Ddx56 – Probable ATP-dependent RNA helicase DDX56 in Mus musculus

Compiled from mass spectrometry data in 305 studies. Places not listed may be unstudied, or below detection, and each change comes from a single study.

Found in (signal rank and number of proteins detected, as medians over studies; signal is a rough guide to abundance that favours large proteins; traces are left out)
- γδT17 cells [rank 870 of 6100 (1 study)]
- activated CD4+ T cells [rank 860 of 4600 (2 studies, 850 to 880)]
- pluripotent stem cells [rank 1200 of 7000 (1 study)]
- activated B cells [rank 1300 of 7800 (2 studies, 940 to 1700)]
- LLC cells [rank 1100 of 5500 (1 study)]
- gastruloids [rank 1100 of 5000 (1 study)]
- MH22a cells [rank 1200 of 6300 (1 study)]
- embryo [rank 1200 of 5700 (1 study)]
- retinal progenitor cells [rank 1100 of 4700 (1 study)]
- embryonic stem cells [rank 1200 of 4900 (25 studies, middle half 840 to 1400)]
- CD8+ T cells [rank 1400 of 6500 (14 studies, middle half 1000 to 1700)]
- Ba/F3 cells [rank 1300 of 4900 (3 studies, 1200 to 1300)]
- somites [rank 1600 of 7500 (1 study)]
- cancer-associated fibroblasts [rank 1400 of 5500 (1 study)]
- cytotoxic T cells [rank 1500 of 6600 (5 studies, 970 to 1900)]
- BMA3.1A7 cells [rank 1400 of 5500 (1 study)]
- anterior presomitic mesoderm [rank 1700 of 7500 (1 study)]
- NSC-34 cells [rank 1500 of 6300 (1 study)]
- Th2 cells [rank 1600 of 7200 (2 studies, 1400 to 1800)]
- B16-F10 cells [rank 1600 of 7400 (1 study)]
- MEF cells [rank 1400 of 5100 (1 study)]
- lymph node T cells [rank 1600 of 7000 (1 study)]
- BV-2 cells [rank 1500 of 6100 (4 studies, 880 to 3000)]
- LM3 cells [rank 1500 of 5800 (1 study)]
- blood progenitor cells [rank 1800 of 8300 (1 study)]
- head [rank 1500 of 5800 (1 study)]
- J774A.1 cells [rank 1500 of 5900 (1 study)]
- Pfa1 embryonic fibroblasts [rank 870 of 1900 (1 study)]
- leukemia stem cells [rank 1600 of 6100 (2 studies, 1300 to 1800)]
- muscle satellite cells [rank 1100 of 2700 (1 study)]
- Neuro-2a cells [rank 1500 of 5200 (4 studies, 1300 to 1900)]
- kidney medullary cells [rank 1400 of 4200 (1 study)]
- N9 microglia [rank 1700 of 6300 (1 study)]
- T cells [rank 1700 of 6100 (3 studies, 1500 to 2200)]
- posterior presomitic mesoderm [rank 1900 of 7400 (1 study)]
- CGR8 cells [rank 1700 of 6000 (1 study)]
- immortalized macrophages [rank 1300 of 3400 (2 studies)]
- immortalized bone marrow-derived macrophages [rank 1500 of 4400 (5 studies, 1200 to 1900)]
- Y1 cells [rank 1300 of 3400 (1 study)]
- spermatogonia [rank 1700 of 5900 (2 studies, 1500 to 2000)]
- spermatocytes [rank 1900 of 7000 (1 study)]
- T-cell blasts [rank 1500 of 4100 (1 study)]
- preCFU-E bone marrow progenitors [rank 1600 of 4400 (1 study)]
- mIMCD-3 cells [rank 1700 of 5100 (2 studies, 1600 to 1700)]
- primary myoblasts [rank 1700 of 5000 (2 studies, 1300 to 2100)]
- lung adenocarcinoma cells [rank 1800 of 5500 (1 study)]
- naive CD4+ T cells [rank 1600 of 4200 (2 studies, 1300 to 1800)]
- blastocyst [rank 1600 of 4400 (3 studies, 1200 to 2300)]
- activated splenocytes [rank 1700 of 5000 (1 study)]
- IMG microglial cells [rank 2200 of 7700 (2 studies, 2000 to 2400)]
- bone marrow-derived macrophages [rank 2000 of 6200 (4 studies, 1500 to 3800)]
- RIL-175 cells [rank 1100 of 1900 (1 study)]
- hepatoma cells [rank 2500 of 8600 (1 study)]
- naive CD8+ T cells [rank 1800 of 4700 (2 studies, 1400 to 2200)]
- MutuDC cells [rank 2200 of 6400 (1 study)]
- embryonic fibroblasts [rank 2000 of 5500 (21 studies, middle half 1500 to 2500)]
- AML12 cells [rank 2000 of 5600 (2 studies, 2000 to 2100)]
- fibroblasts [rank 2200 of 6400 (2 studies, 1600 to 2800)]
- NIH-3T3 cells [rank 1900 of 4900 (7 studies, 1200 to 2400)]
- Hoxb8 progenitor cells [rank 1900 of 4800 (1 study)]
- Pfa1 cells [rank 1800 of 4100 (1 study)]
- bEnd.3 cells [rank 2200 of 5600 (1 study)]
- lung tumor-derived cells [rank 1300 of 2000 (1 study)]
- preMegE bone marrow progenitors [rank 1900 of 4200 (1 study)]
- AML cells [rank 2200 of 5600 (1 study)]
- pancreatic cancer organoids [rank 2100 of 5100 (1 study)]
- RAW264.7 cells [rank 2200 of 5300 (3 studies, 2000 to 2600)]
- small cell lung cancer cells [rank 2300 of 5700 (1 study)]
- iKras PDAC cells [rank 2200 of 5100 (1 study)]
- hematopoietic progenitor cells [rank 2500 of 6600 (1 study)]
- spleen B cells [rank 2400 of 5900 (2 studies, 2200 to 2600)]
- CD4+ T cells [rank 2600 of 7100 (7 studies, 1100 to 2900)]
- CLU177 cells [rank 2000 of 4100 (1 study)]
- induced regulatory T cells [rank 2000 of 3800 (1 study)]
- bone marrow inflammatory monocytes [rank 2600 of 6700 (1 study)]
- B16 cells [rank 2400 of 5600 (1 study)]
- C2C12 cells [rank 2500 of 6100 (2 studies, 2400 to 2600)]
- hepatocytes [rank 2800 of 7100 (2 studies, 2400 to 3100)]
- B cells [rank 2600 of 6000 (3 studies, 2200 to 2700)]
- natural killer cells [rank 2200 of 4600 (2 studies, 2000 to 2500)]
- cortical astrocytes [rank 2700 of 6500 (1 study)]
- small intestine epithelium [rank 2300 of 4900 (1 study)]
- intestinal organoids [rank 2500 of 5300 (2 studies, 2100 to 2800)]
- embryo head [rank 2900 of 7400 (1 study)]
- thymus [rank 3100 of 7900 (2 studies, 2900 to 3200)]
- kidney [rank 3100 of 8200 (3 studies, 3100 to 5300)]
- C2C12 myotubes [rank 2500 of 5300 (2 studies, 1700 to 3300)]
- lineage-negative bone marrow cells [rank 2200 of 4000 (1 study)]
- ML-1 cells [rank 2900 of 7000 (1 study)]
- E0771 cells [rank 2700 of 6000 (1 study)]
- Hepa 1-6 cells [rank 2800 of 6100 (2 studies, 2700 to 2800)]
- bone marrow pro/pre-B cells [rank 2300 of 4200 (1 study)]
- marginal zone B cells [rank 2500 of 4900 (1 study)]
- splenic marginal zone B cells [rank 2500 of 4900 (1 study)]
- round spermatids [rank 2800 of 6100 (2 studies, 1400 to 4200)]
- muscle stem cells [rank 2800 of 5900 (2 studies, 2600 to 2900)]
- neuroblastoma tumor [rank 3300 of 8200 (2 studies, 2500 to 4100)]
- intestinal crypts [rank 2300 of 3800 (2 studies, 2200 to 2400)]
- osteoclasts [rank 2200 of 3400 (1 study)]
- Th17 cells [rank 2500 of 4600 (2 studies, 2000 to 3100)]
- neural stem cells [rank 2400 of 4000 (3 studies, 2000 to 2500)]
- microglia [rank 3200 of 7000 (3 studies, 610 to 3900)]
- spleen [rank 3500 of 8200 (6 studies, 2200 to 5300)]
- KP-1 cells [rank 2300 of 3600 (1 study)]
- tenocytes [rank 3100 of 6200 (1 study)]
- GT1-7 cells [rank 2500 of 4200 (1 study)]
- colon epithelial cells [rank 3200 of 6800 (3 studies, 1600 to 4500)]
- spinal cord stem cell cultures [rank 2700 of 4900 (1 study)]
- colon (Mus musculus with Citrobacter rodentium) [rank 2800 of 4700 (1 study)]
- KPK cells [rank 2400 of 3700 (1 study)]
- fetal liver HSPCs [rank 2500 of 3800 (1 study)]
- spinal cord neural stem cells [rank 3000 of 5400 (1 study)]
- lung tumor [rank 2900 of 5000 (2 studies, 2300 to 3600)]
- pancreatic cancer cells [rank 3500 of 7100 (1 study)]
- neocortex [rank 3100 of 5100 (1 study)]
- lung [rank 4000 of 8400 (3 studies, 3100 to 6200)]
- blood myeloid cells [rank 3500 of 6000 (1 study)]
- glomeruli [rank 4500 of 9700 (1 study)]
- peritoneal exudate cells [rank 3100 of 4700 (1 study)]
- stomach [rank 4100 of 8000 (2 studies, 3100 to 5000)]
- embryonic cerebral cortex [rank 3600 of 6200 (2 studies, 3000 to 4200)]
- glomerulus [rank 3700 of 6300 (3 studies, 2200 to 4200)]
- neural retina [rank 3700 of 6200 (2 studies, 2600 to 4700)]
- mini-oocytes [rank 3700 of 6000 (1 study)]
- pancreatic epithelial cells [rank 3400 of 5400 (1 study)]
- paw skin [rank 3900 of 6900 (2 studies, 3900 to 4000)]
- cortical neurons (Mus musculus with West Nile virus) [rank 3300 of 4800 (1 study)]
- liver [rank 4000 of 6800 (21 studies, middle half 3400 to 4400)]
- jejunum [rank 4300 of 7600 (2 studies, 3700 to 4800)]
- kidney tubules [rank 3800 of 6100 (2 studies, 3400 to 4200)]
- cortical neurons [rank 4000 of 6700 (2 studies, 3200 to 4900)]
- retina [rank 3900 of 6100 (5 studies, 2300 to 4500)]
- spinal cord macrophages [rank 4600 of 8400 (1 study)]
- brain [rank 4500 of 7800 (3 studies, 4400 to 6100)]
- preosteoclasts [rank 3800 of 5600 (1 study)]
- cardiac outflow tract [rank 4100 of 6200 (1 study)]
- MIN6 cells [rank 4800 of 8300 (1 study)]
- ovary [rank 4700 of 7900 (1 study)]
- intestinal epithelial cells [rank 4500 of 7300 (1 study)]
- colon [rank 5200 of 9400 (2 studies, 4800 to 5700)]
- pancreas [rank 4700 of 7400 (2 studies, 4500 to 4900)]
- colon epithelium (Mus musculus with Citrobacter rodentium) [rank 4400 of 6300 (1 study)]
- pancreatic islets [rank 5100 of 8500 (2 studies, 5000 to 5100)]
- podocytes [rank 4800 of 7400 (1 study)]
- peritoneal macrophages [rank 4700 of 6800 (1 study)]
- gonadal white adipocytes [rank 5000 of 7600 (1 study)]
- cultured microglia [rank 4900 of 7000 (1 study)]
- testis [rank 5700 of 8900 (2 studies, 4300 to 7000)]
- kidney glomerulus [rank 5600 of 8800 (1 study)]
- dorsal root ganglion [rank 5800 of 8800 (2 studies, 5200 to 6400)]
- primary neurons [rank 6100 of 9200 (1 study)]

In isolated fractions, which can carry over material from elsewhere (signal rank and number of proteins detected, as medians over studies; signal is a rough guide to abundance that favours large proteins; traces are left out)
- pluripotent stem cells, chromatin [rank 220 of 5600 (1 study)]
- embryonic stem cells, mitotic chromosomes [rank 320 of 3100 (1 study)]
- iKras PDAC cells, RNA-bound proteins (OOPS interface) [rank 290 of 2200 (1 study)]
- embryonic stem cells, nucleus [rank 440 of 4900 (2 studies, 360 to 520)]
- embryonic stem cells, chromatin [rank 390 of 3400 (6 studies, 130 to 530)]
- epiblast stem cells, chromatin [rank 460 of 4000 (1 study)]
- early differentiated embryonic stem cells, chromatin [rank 530 of 4200 (1 study)]
- C2C12 cells, nucleus [rank 760 of 5800 (1 study)]
- stem cells, chromatin [rank 1200 of 4600 (1 study)]

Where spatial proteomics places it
- nucleus [liver, RAW264.7 cells]
- nucleus, non-chromatin [E14TG2a cells]

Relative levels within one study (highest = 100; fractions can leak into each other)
- blastocyst 100, morula 62, 8-cell embryo 40, 4-cell embryo 16, down to MII oocytes 4
- BV-2 cells 100, microglia 73, cultured microglia 18
- liver 100, kidney 76, brain 55

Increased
- 8-cell embryo vs 4-cell embryo — mouse oocytes and preimplantation embryos — 2.4x (n=3)
- LPS + IL-4 stimulation vs naive — primary B cells from mouse lymph nodes, activated in culture — 3.7x (n=3)
- activated vs naive — primary B cells from mouse lymph nodes — 2.7x (n=3)
- LPS and IL-4 (24 h) vs naive — CD19+ B cells sorted from lymph nodes of adult C57BL/6 mice — 2.5x (n=3)
- anti-CD40 + IL-4 (40 h) vs naive — B cells purified from lymph nodes of adult C57BL/6 mice — 1.9x (n=3)
- anti-IgM (40 h) vs naive — B cells purified from lymph nodes of adult C57BL/6 mice — 2x (n=3)
- anti-IgM + anti-CD40 (40 h) vs naive — B cells purified from lymph nodes of adult C57BL/6 mice — 2.2x (n=3)
- anti-IgM + anti-CD40 + IL-4 (40 h) vs naive — B cells purified from lymph nodes of adult C57BL/6 mice — 2.3x (n=3)
- anti-IgM + IL-4 (40 h) vs naive — B cells purified from lymph nodes of adult C57BL/6 mice — 2x (n=3)
- blastocyst vs full-grown oocyte — blastocysts from C57BL/6J female x PWK/PhJ male mice, cultured in vitro from 8-cell embryos vs full-grown oocytes of C57BL/6J female mice — quantified only in Blastocyst (n=2)
- GATA-2 -77 enhancer mutant vs wild type — FACS-sorted blood progenitor cells from mice — 1.5x (n=3)
- chronic inflammation vs control, in CD11b-low precursors — Ly6C-high CD11b-low monocytes (homeostatic osteoclast precursors) sorted from bone marrow of mice — 1.6x (n=4)
- leukemia with heterozygous mutant IL7R vs control pro/pre-B cells — sorted CD45-intermediate B220-intermediate IgM-negative pro- and pre-B cell precursors from bone marrow of mice — 1.7x (n=3)
- leukemia with homozygous mutant IL7R vs control pro/pre-B cells — sorted CD45-intermediate B220-intermediate IgM-negative pro- and pre-B cell precursors from bone marrow of mice — 2.1x (n=3)
- sorafenib vs DMSO — C2C12 mouse myotubes — 2.8x (n=3)
- CD3/CD28 activation for 24 h vs non-stimulated, empty vector — primary CD4+ T cells from mice transduced with an empty vector — 1.9x (n=4)
- CD3/CD28 activation for 48 h vs non-stimulated, empty vector — primary CD4+ T cells from mice transduced with an empty vector — 2.1x (n=4)
- CD3/CD28 stimulation for 48 h vs not stimulated, Foxk1 knockout — CD8+ T cells from wild-type mice — 2x (n=4)
- wild-type C. rodentium-attached cells (6 dpi) vs uninfected — EpCAM+ colonic epithelial cells sorted from distal colon of C57BL/6 mice — 1.4x (n=3)
- CRM12 C. rodentium-attached cells (6 dpi) vs uninfected — EpCAM+ colonic epithelial cells sorted from distal colon of C57BL/6 mice — 1.6x (n=3)
- CYLD-deficient vs wild-type, day 4 of reprogramming — mouse embryonic fibroblasts and early iPSC colonies during reprogramming with Yamanaka factors — 1.9x (n=3)
- day 3 vs day 0 of reprogramming, wild-type — mouse embryonic fibroblasts and early iPSC colonies during reprogramming with Yamanaka factors — 1.8x (n=3)
- day 3 vs day 0 of reprogramming, CYLD-deficient — mouse embryonic fibroblasts and early iPSC colonies during reprogramming with Yamanaka factors — 1.6x (n=3)
- wild-type Citrobacter rodentium infection vs uninfected — intestinal epithelial cells isolated from the colon of mice — 2x (n=2)
- sepsis-associated acute kidney injury vs sepsis without kidney injury, both 24 h after LPS — kidney of adult male C57BL/6 mice — 2.3x (n=6)
- ischemia-reperfusion injury vs sham, both on methionine-deprived diet — kidney of male mice — 1.6x (n=3)
- liver-specific Lonp1 knockout vs wild type — liver of mice — 1.9x (n=3)
- low arginine vs normal arginine medium, both with DMSO — mouse MBEC4 brain microvascular endothelial cells — 1.7x (n=3)
- low arginine vs normal arginine medium, both with GCN2iB — mouse MBEC4 brain microvascular endothelial cells — 1.7x (n=3)
- 24 h activation with anti-CD3/CD28 vs resting, young mice — naive CD4+ T cells purified from spleens of mice — 4x (n=3)
- Mov10l1 conditional knockout vs littermate control — testes of adult mice — 2.3x (n=5)

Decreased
- rapamycin vs no rapamycin, both with anti-IgM + anti-CD40 + IL-4 — primary B cells from mouse lymph nodes, activated in culture — 1.6x (n=3)
- quizartinib (24 h) vs untreated — mouse Ba/F3 cells expressing FLT3-ITD with the insertion in the juxtamembrane domain — 2.5x (n=4)
- quizartinib (24 h) vs untreated — mouse Ba/F3 cells expressing FLT3-ITD with the insertion in the tyrosine kinase domain — 3.2x (n=4)
- C. rodentium-attached vs non-attached cells, wild-type infection at 6 dpi — EpCAM+ colonic epithelial cells sorted from distal colon of C57BL/6 mice — 1.9x (n=3)
- C. rodentium-attached vs non-attached cells, CRM12 infection at 6 dpi — EpCAM+ colonic epithelial cells sorted from distal colon of C57BL/6 mice — 1.5x (n=3)
- oxaliplatin (50 uM, 48 h) vs vehicle — cultured dorsal root ganglion explants of adult wild-type mice — 2.1x (n=4)
- oxaliplatin (25 uM, 48 h) vs vehicle — cultured dorsal root ganglion explants of adult wild-type mice — 1.8x (n=4)
- 2i + LIF medium vs serum + LIF medium — chromatin purified by SPACE from 46C mouse embryonic stem cells — 1.6x (n=2)
- 50 nM rapamycin (40 h) vs DMSO in Elp3 knockout cells — mouse EPP2 pancreatic cancer cells with doxycycline-induced Cas9 — 1.5x (n=5)
- day 4 neutrophils vs day 0 progenitors, control cells — neutrophils differentiated from mouse Hoxb8 cells for 4 days vs mouse Hoxb8 cell-derived progenitors, before differentiation — 13x (n=3)
- differentiated enterocyte-like state (Wnt inhibition with IWP-2) vs crypt-like state (Wnt stimulation with CHIR99021) — mini-gut organoids grown from mouse Lgr5+ intestinal stem cells in Matrigel — 2.5x (n=3)
- differentiated (Wnt inhibition, IWP-2) vs crypt-like (Wnt stimulation, CHIR99021) — mini-gut organoids grown in Matrigel from mouse Lgr5+ intestinal stem cells — 2.5x (n=3)
- 4 weeks vs 1 week of age — kidney of C57BL/6J mice — 1.6x (n=10)
- 450 mOsm/l medium vs 350 mOsm/l control, both at 37 °C — quiescent primary lung fibroblasts from mice, grown to confluence in culture — 1.4x (n=2)
- poly(I:C) (10 µg/ml, 24 h) vs untrained — macrophages differentiated in culture from mouse Hoxb8 progenitors with M-CSF — 2x (n=4)
- IL-4 vs untreated — cultured primary mouse mast cells — 1.6x (n=4)
- IgE and IL-4 vs untreated — cultured primary mouse mast cells — 2.2x (n=4)
- IgE, IL-4 and IL-33 vs untreated — cultured primary mouse mast cells — 1.9x (n=4)
- valinomycin with oleic acid vs valinomycin alone — mouse NIH-3T3 fibroblasts — 2.3x (n=3)
- postnatal day 15 vs day 10 — oocytes isolated from mouse ovaries — 4.2x (n=6)
- cligosiban vs vehicle gel, both with imiquimod — back skin of adult mice — 1.5x (n=6)
- early diplotene vs late pachytene spermatocytes — sorted male germ cells from mouse testis — 1.7x (n=3)

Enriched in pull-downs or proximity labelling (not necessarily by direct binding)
- anti-RBM5 rabbit antibody pull-down vs no-antibody control, wild type — brain tissue of wild-type and R6/2 Huntington's disease model mice, co-immunoprecipitation — quantified only in WT RBM5 rabbit Ab (n=4)
- FUS pull-down vs control pull-down — affinity pull-downs from cultured mouse cells — 4x (n=4)
- Klf2 pull-down vs control pull-down — nuclear extracts of mouse embryonic stem cells incubated with beads — 3.1x (n=2, technical repeats)
- Mta2-GFP pull-down vs untagged control pull-down — anti-GFP pull-downs from nuclear extracts of mouse E14 embryonic stem cells — quantified only in Mta2 bait (n=3, technical repeats)
- Mta2-GFP pull-down vs untagged control pull-down, both after Mbd3 deletion — anti-GFP pull-downs from nuclear extracts of mouse E14 embryonic stem cells — quantified only in Mta2 bait Mbd3 deleted (n=3, technical repeats)
- BirA*-LSD1 pull-down vs BirA*-NLS, retinoic acid for 66 h — streptavidin pull-downs from mouse embryonic stem cells stably expressing BirA* fusion proteins — 8x (n=4)
- EU-labelled vs no-EU control, 0 h of NANOG degradation — EU-RNA click-chemistry pull-downs from mouse embryonic stem cells — 2.9x (n=3)
- EU-labelled vs no-EU control, 6 h of NANOG degradation — EU-RNA click-chemistry pull-downs from mouse embryonic stem cells — 3x (n=3)
- CLOCK pull-down vs IgG control, ZT7 — chromatin immunoprecipitates from formaldehyde-crosslinked lung of C57BL/6N mice — quantified only in CLOCK ZT7 (n=3)
- Biotin-pd7SK pull-down vs scrambled Biotin-scr control — streptavidin pull-downs with biotinylated RNA oligonucleotides from lysate of mouse NSC-34 cells — 5.6x (n=3)
- FLAG-Trnp1 pull-down vs untagged Trnp1 control — anti-FLAG pull-downs from nuclear extracts of mouse P19 cells expressing Trnp1 — 2.3x (n=3)
- EED pull-down from wild-type vs Eed knockout cells — anti-EED pull-downs from mouse trophoblast stem cells — 4.2x (n=3)

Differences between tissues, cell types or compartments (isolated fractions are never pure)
- kidney vs brain — Mus musculus — 1.3x higher (n=2)
- kidney vs liver, ZT4 — Mus musculus nuclear extract — 1.8x lower (n=3)
- liver vs brain — Mus musculus — 1.8x higher (n=2)
- lung vs liver, ZT7 — Mus musculus nuclear extract — 3.3x lower (n=3)
- TIS vs parental cell lysate — Mus musculus T-cell blasts — 3.7x lower (n=3)
- exosomes vs parental cell lysate — Mus musculus T-cell blasts — 7.7x lower (n=3)
- exosomes vs parental cell lysate — Mus musculus T-cell blasts — 3.1x lower (n=3)